SYNCRIP (Synaptotagmin binding cytoplasmic RNA interacting protein), Sus scrofa [A0A287AQG4]

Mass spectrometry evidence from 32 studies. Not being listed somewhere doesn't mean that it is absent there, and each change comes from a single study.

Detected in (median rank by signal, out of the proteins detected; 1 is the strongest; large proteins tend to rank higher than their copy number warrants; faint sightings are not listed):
* pancreatic ductal organoids [rank 250 of 8300 (1 study)]
* anterior pituitary cells [rank 310 of 6400 (1 study)]
* endometrium [rank 300 of 5100 (1 study)]
* pancreas [rank 350 of 6500 (2 studies, 320 to 370)]
* jejunum (Sus scrofa domesticus with Porcine epidemic diarrhea virus) [rank 160 of 1300 (1 study)]
* peripheral blood mononuclear cells [rank 240 of 2800 (1 study)]
* jejunum [rank 210 of 1300 (1 study)]
* stomach fundus [rank 300 of 2400 (1 study)]
* breast [rank 290 of 2200 (1 study)]
* lung [rank 450 of 4200 (2 studies, 380 to 520)]
* left atrium [rank 530 of 5200 (1 study)]
* right atrium [rank 550 of 5200 (1 study)]
* skeletal muscle [rank 440 of 3000 (1 study)]
* small intestine submucosa [rank 300 of 1300 (1 study)]
* granulosa cells [rank 500 of 3700 (2 studies, 250 to 760)]
* right ventricle [rank 600 of 5000 (1 study)]
* left ventricle [rank 620 of 5000 (1 study)]
* oocytes [rank 390 of 1700 (1 study)]
* ileum [rank 540 of 3300 (1 study)]
* airway leukocytes [rank 490 of 2400 (1 study)]
* heart [rank 420 of 1400 (1 study)]
* vocal fold [rank 460 of 1600 (1 study)]
* lung [rank 810 of 4600 (1 study)]
* liver [rank 730 of 3700 (2 studies, 630 to 830)]
* lung lower lobe [rank 700 of 3200 (1 study)]
* lung upper lobe [rank 670 of 2900 (1 study)]
* proximal colon [rank 740 of 3500 (1 study)]
* cerebral cortex [rank 850 of 4600 (1 study)]
* cecum [rank 760 of 3500 (1 study)]
* jejunum [rank 790 of 3500 (1 study)]
* duodenum [rank 800 of 3500 (1 study)]
* pituitary gland [rank 1200 of 6400 (1 study)]
* longissimus dorsi muscle [rank 1200 of 5100 (1 study)]
* stomach pylorus [rank 920 of 3000 (1 study)]
* heart [rank 820 of 2400 (1 study)]
* kidney [rank 1100 of 3300 (1 study)]
* fermented sausage (Sus scrofa with Lactococcus lactis) [rank 810 of 1900 (1 study)]
* distal colon [rank 1100 of 3200 (1 study)]
* artery [rank 900 of 2100 (1 study)]
* heart left ventricle [rank 990 of 2400 (2 studies, 870 to 1100)]
* IPEC-J2 cells [rank 1100 of 2000 (1 study)]
* caudate nucleus [rank 1800 of 5100 (1 study)]
* IPEC-J2 cells (Sus scrofa with Salmonella enterica) [rank 1200 of 2100 (1 study)]

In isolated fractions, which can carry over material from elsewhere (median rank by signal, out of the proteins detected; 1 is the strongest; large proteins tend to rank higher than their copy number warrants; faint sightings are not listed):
* liver, microsomes [rank 170 of 1600 (1 study)]
* artery, decellularized extracellular matrix [rank 710 of 2400 (1 study)]